# DG 22:4_22:6

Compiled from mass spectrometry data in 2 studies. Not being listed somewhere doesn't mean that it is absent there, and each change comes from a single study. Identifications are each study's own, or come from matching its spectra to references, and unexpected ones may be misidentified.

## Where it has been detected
* liver (Mus musculus)	1 study
* liver tumor (Mus musculus)	1 study

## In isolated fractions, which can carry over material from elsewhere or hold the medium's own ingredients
* heart, mitochondria (Mus musculus)	1 study